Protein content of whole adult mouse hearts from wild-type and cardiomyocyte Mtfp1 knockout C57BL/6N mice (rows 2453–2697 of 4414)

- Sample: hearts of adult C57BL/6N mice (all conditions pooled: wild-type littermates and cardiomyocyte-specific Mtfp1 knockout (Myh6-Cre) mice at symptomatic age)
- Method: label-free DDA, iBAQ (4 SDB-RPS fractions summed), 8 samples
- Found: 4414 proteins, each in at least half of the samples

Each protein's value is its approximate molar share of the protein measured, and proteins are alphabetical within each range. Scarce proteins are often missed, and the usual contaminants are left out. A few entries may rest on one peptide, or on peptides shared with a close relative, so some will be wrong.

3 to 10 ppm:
gene,name
Abcb9,ABC-type oligopeptide transporter ABCB9
Abcf3,ATP-binding cassette sub-family F member 3
Acat2,"Acetyl-CoA acetyltransferase, cytosolic"
Acbd3,Golgi resident protein GCP60
Ace,Angiotensin-converting enzyme
Acsl6,Long-chain-fatty-acid--CoA ligase 6
Acss2,"Acetyl-coenzyme A synthetase, cytoplasmic"
Akt2,RAC-beta serine/threonine-protein kinase
Alas1,"5-aminolevulinate synthase, non-specific, mitochondrial"
Alyref,THO complex subunit 4
Antxr2,Anthrax toxin receptor 2
Ap3b1,AP-3 complex subunit beta-1
Ap3m1,AP-3 complex subunit mu-1
Api5,Apoptosis inhibitor 5
Apoc4,Apolipoprotein C-IV
Arfgap2,ADP-ribosylation factor GTPase-activating protein 2
Arl6ip1,ADP-ribosylation factor-like protein 6-interacting protein 1
Armc10,Armadillo repeat-containing protein 10
Art1,GPI-linked NAD(P)(+)--arginine ADP-ribosyltransferase 1
Atp6v0d1,V-type proton ATPase subunit d 1
Atp6v1h,V-type proton ATPase subunit H
Atxn2,Ataxin 2
Bet1,BET1 homolog
Bles03,UPF0696 protein C11orf68 homolog
Bst2,Bone marrow stromal antigen 2
C6,Complement component C6
C7,Complement component C7
Cars1,"Cysteine--tRNA ligase, cytoplasmic"
Ccar1,Cell division cycle and apoptosis regulator protein 1
Chmp2b,Charged multivesicular body protein 2b
Ckap5,Cytoskeleton-associated protein 5
Cmas,N-acylneuraminate cytidylyltransferase
Coa5,Cytochrome c oxidase assembly factor 5
Coasy,Bifunctional coenzyme A synthase
Cog4,Conserved oligomeric Golgi complex subunit 4
Commd2,COMM domain-containing protein 2
Coq4,"Ubiquinone biosynthesis protein COQ4 homolog, mitochondrial"
Creld1,Protein disulfide isomerase Creld1
Crem,Cyclic AMP-dependent transcription factor ATF-1
Csrp2,Cysteine and glycine-rich protein 2
Ctnna3,Catenin alpha-3
Ctsl,Procathepsin L
Ctsz,Cathepsin Z
Cul4a,Cullin-4A
Cutc,Copper homeostasis protein cutC homolog
D3Ertd751e,UPF0462 protein C4orf33 homolog
Dcaf8,DDB1- and CUL4-associated factor 8
Dctn6,Dynactin subunit 6
Dcun1d1,DCN1-like protein 1
Ddah1,"N(G),N(G)-dimethylarginine dimethylaminohydrolase 1"
Ddi2,Protein DDI1 homolog 2
Ddrgk1,DDRGK domain-containing protein 1
Dnajc3,DnaJ homolog subfamily C member 3
Dpp9,Dipeptidyl peptidase 9
Dr1,Protein Dr1
Drap1,Dr1-associated corepressor
Drg2,Developmentally-regulated GTP-binding protein 2
Dsc2,Desmocollin-2
Dsg2,Desmoglein-2
Dtd2,D-aminoacyl-tRNA deacylase 2
Dtnb,Dystrobrevin
Dync1li2,Cytoplasmic dynein 1 light intermediate chain 2
Efemp1,EGF-containing fibulin-like extracellular matrix protein 1
Ehbp1,EH domain-binding protein 1
Emc3,ER membrane protein complex subunit 3
Enpp4,Bis(5'-adenosyl)-triphosphatase enpp4
Ensa,Alpha-endosulfine
Eps15l1,Epidermal growth factor receptor substrate 15-like 1
Erap1,Endoplasmic reticulum aminopeptidase 1
Eri3,ERI1 exoribonuclease 3
F10,Coagulation factor X
F11r,Junctional adhesion molecule A
Faf2,FAS-associated factor 2
Fam114a2,Protein FAM114A2
Fasn,Fatty acid synthase
Fbxo6,F-box only protein 6
Fhl3,Four and a half LIM domains protein 3
Fhod3,FH1/FH2 domain-containing protein 3
Fmo2,Dimethylaniline monooxygenase [N-oxide-forming] 2
Fn3krp,Ketosamine-3-kinase
Fuom,Fucose mutarotase
G3bp2,Ras GTPase-activating protein-binding protein 2
G6pdx,Glucose-6-phosphate 1-dehydrogenase X
Gaa,Lysosomal alpha-glucosidase
Get4,Golgi to ER traffic protein 4 homolog
Git1,ARF GTPase-activating protein GIT1
Gltp,Glycolipid transfer protein
Gna13,Guanine nucleotide-binding protein subunit alpha-13
Gnb3,Guanine nucleotide-binding protein G(I)/G(S)/G(T) subunit beta-3
Golph3,Golgi phosphoprotein 3
Gphn,Gephyrin
Gtpbp1,GTP-binding protein 1
Guf1,"Translation factor Guf1, mitochondrial"
Hacd2,Very-long-chain (3R)-3-hydroxyacyl-CoA dehydratase 2
Hars2,"Histidine--tRNA ligase, mitochondrial"
Hbq1b,Globin d1
Herc4,Probable E3 ubiquitin-protein ligase HERC4
Homer2,Homer protein homolog 2
Homer3,Homer protein homolog 3
Hook3,Protein Hook homolog 3
Igfbp7,Insulin-like growth factor-binding protein 7
Igkv1-135,Immunoglobulin kappa variable 1-135
Igkv12-44,Ig kappa chain V-V region MOPC 149
Il1rap,Interleukin-1 receptor accessory protein
Inppl1,"Phosphatidylinositol 3,4,5-trisphosphate 5-phosphatase 2"
Itpr1,"Inositol 1,4,5-trisphosphate-gated calcium channel ITPR1"
Kank2,KN motif and ankyrin repeat domain-containing protein 2
Kdm4a,Lysine-specific demethylase 4A
Lamb1,Laminin subunit beta-1
Lbh,Protein LBH
Lims2,LIM and senescent cell antigen-like-containing domain protein 2
Lipt2,"Octanoyl-[acyl-carrier-protein]:protein N-octanoyltransferase LIPT2, mitochondrial"
Lpcat3,Lysophospholipid acyltransferase 5
Lrrc20,Leucine-rich repeat-containing protein 20
Lrrc40,Leucine-rich repeat-containing protein 40
Lsm12,Protein LSM12
Lztfl1,Leucine zipper transcription factor-like protein 1
Marchf5,E3 ubiquitin-protein ligase MARCHF5
Matr3,Matrin-3
Mbl2,Mannose-binding protein C
Mcfd2,Multiple coagulation factor deficiency protein 2 homolog
Mfge8,Lactadherin
Mob2,MOB kinase activator 2
Mrc1,Macrophage mannose receptor 1
Mul1,Mitochondrial ubiquitin ligase activator of NFKB 1
Myg1,MYG1 exonuclease
Mylk,"Myosin light chain kinase, smooth muscle"
Mypn,Myopalladin
Myzap,Myocardial zonula adherens protein
Nr1d2,Nuclear receptor subfamily 1 group D member 2
Nrbp1,Nuclear receptor-binding protein
Nudt12,NAD-capped RNA hydrolase NUDT12
Ogt,UDP-N-acetylglucosamine--peptide N-acetylglucosaminyltransferase 110 kDa subunit
Optn,Optineurin
Osbpl9,Oxysterol-binding protein-related protein 9
Pabpc1,Polyadenylate-binding protein 1
Paip1,Polyadenylate-binding protein-interacting protein 1
Pars2,"Probable proline--tRNA ligase, mitochondrial"
Pdcd10,Programmed cell death protein 10
Pdcl3,Phosducin-like protein 3
Pdlim4,PDZ and LIM domain protein 4
Pef1,Peflin
Pelo,Protein pelota homolog
Pet117,"Protein PET117 homolog, mitochondrial"
Pgm2,Phosphopentomutase
Phkb,Phosphorylase b kinase regulatory subunit beta
Pip4k2c,Phosphatidylinositol 5-phosphate 4-kinase type-2 gamma
Pkn1,Serine/threonine-protein kinase N1
Plaat3,Phospholipase A and acyltransferase 3
Pm20d1,N-fatty-acyl-amino acid synthase/hydrolase PM20D1
Pnpo,Pyridoxine-5'-phosphate oxidase
Ppic,Peptidyl-prolyl cis-trans isomerase C
Ppip5k2,Inositol hexakisphosphate and diphosphoinositol-pentakisphosphate kinase 2
Ppp1r12c,Protein phosphatase 1 regulatory subunit 12C
Ppp1r3d,Protein phosphatase 1 regulatory subunit
Ppp2cb,Serine/threonine-protein phosphatase 2A catalytic subunit beta isoform
Ppp2r5d,Serine/threonine-protein phosphatase 2A 56 kDa regulatory subunit
Ppp6r3,Serine/threonine-protein phosphatase 6 regulatory subunit 3
Prkacb,cAMP-dependent protein kinase catalytic subunit beta
Prkra,Interferon-inducible double-stranded RNA-dependent protein kinase activator A
Prmt5,Protein arginine N-methyltransferase 5
Prps1l1,ribose-phosphate diphosphokinase
Prrc1,Protein PRRC1
Psmb9,Proteasome subunit beta type-9
Ptcd2,"Pentatricopeptide repeat-containing protein 2, mitochondrial"
Rab22a,Ras-related protein Rab-22A
Rap1gds1,Rap1 GTPase-GDP dissociation stimulator 1
Rbbp4,Histone-binding protein RBBP4
Rbm39,RNA-binding protein 39
Rbp1,Retinol-binding protein 1
Rcn1,Reticulocalbin-1
Retreg1,Reticulophagy regulator 1
Rfk,Riboflavin kinase
Rgs10,Regulator of G-protein signaling 10
Rilp,Rab-interacting lysosomal protein
Rilpl1,RILP-like protein 1
Rmdn3,Regulator of microtubule dynamics protein 3
Rnf14,E3 ubiquitin-protein ligase RNF14
Rnf181,E3 ubiquitin-protein ligase RNF181
Rufy1,RUN and FYVE domain-containing protein 1
Ruvbl2,RuvB-like 2
Scamp2,Secretory carrier-associated membrane protein 2
Selenot,Thioredoxin reductase-like selenoprotein T
Sephs2,"Selenide, water dikinase 2"
Septin4,Septin-4
Serpind1,Heparin cofactor 2
Setd3,Actin-histidine N-methyltransferase
Setd7,Histone-lysine N-methyltransferase SETD7
Sf1,Splicing factor 1
Sf3a2,Splicing factor 3A subunit 2
Sf3b5,Splicing factor 3B subunit 5
Sfxn3,Sideroflexin-3
Shmt1,"Serine hydroxymethyltransferase, cytosolic"
Skt,Sickle tail protein
Slc25a15,Mitochondrial ornithine transporter 1
Slc25a34,Solute carrier family 25 member 34
Slc39a7,Zinc transporter SLC39A7
Smad2,Mothers against decapentaplegic homolog 2
Smtn,
Snrpb/Snrpn,Small nuclear ribonucleoprotein-associated protein B
Snx1,Sorting nexin-1
Snx27,Sorting nexin-27
Sod3,Extracellular superoxide dismutase [Cu-Zn]
Spart,Spartin
Sqstm1,Sequestosome-1
Srp19,Signal recognition particle 19 kDa protein
Srpra,Signal recognition particle receptor subunit alpha
Stam,Signal transducing adapter molecule 1
Stat1,Signal transducer and activator of transcription 1
Stmn2,Stathmin-2
Stub1,E3 ubiquitin-protein ligase CHIP
Sult1a1,Sulfotransferase 1A1
Syap1,Synapse-associated protein 1
Tamm41,"Phosphatidate cytidylyltransferase, mitochondrial"
Tbc1d4,TBC1 domain family member 4
Tbcc,Tubulin-specific chaperone C
Tcea1,Transcription elongation factor A protein 1
Tial1,Nucleolysin TIAR
Tkfc,Triokinase/FMN cyclase
Tm9sf3,Transmembrane 9 superfamily member 3
Tmed4,Transmembrane emp24 domain-containing protein 4
Tmed9,Transmembrane emp24 domain-containing protein 9
Tmem106b,Transmembrane protein 106B
Tmem161a,Transmembrane protein 161A
Tmem30a,Cell cycle control protein 50A
Tmem35a,Novel acetylcholine receptor chaperone
Tmem43,Transmembrane protein 43
Tnpo1,Transportin-1
Trabd,TraB domain-containing protein
Trappc2l,Trafficking protein particle complex subunit 2-like protein
Trappc5,Trafficking protein particle complex subunit 5
Trnt1,"CCA tRNA nucleotidyltransferase 1, mitochondrial"
Tstd3,Thiosulfate sulfurtransferase/rhodanese-like domain-containing protein 3
Tubb3,Tubulin beta-3 chain
Tubb6,Tubulin beta-6 chain
Ube2t,Ubiquitin-conjugating enzyme E2 T
Ubxn6,UBX domain-containing protein 6
Uchl5,Ubiquitin carboxyl-terminal hydrolase isozyme L5
Usp4,Ubiquitin carboxyl-terminal hydrolase 4
Vldlr,Very low-density lipoprotein receptor
Vps45,Vacuolar protein sorting-associated protein 45
Wdr37,WD repeat-containing protein 37
Wipi1,WD repeat domain phosphoinositide-interacting protein 1
Yes1/Fyn,Tyrosine-protein kinase Yes
Zfpl1,Zinc finger protein-like 1